Title: AMFR – Autocrine motility factor receptor in Chlorocebus sabaeus [A0A0D9QYM5]

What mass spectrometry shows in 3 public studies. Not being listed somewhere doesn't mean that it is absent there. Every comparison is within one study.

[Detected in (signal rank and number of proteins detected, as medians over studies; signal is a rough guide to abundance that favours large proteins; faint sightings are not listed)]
- Vero E6 cells  rank 1700 of 4000 (1 study)
- Vero E6 cells (Chlorocebus sabaeus with Severe acute respiratory syndrome coronavirus 2)  rank 2400 of 4300 (1 study)
- COS-7 cells  rank 4400 of 7900 (1 study)

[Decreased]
- SARS-CoV-2 infection (24 h) vs mock — Vero E6 African green monkey kidney cells — 1.3-fold (n=3)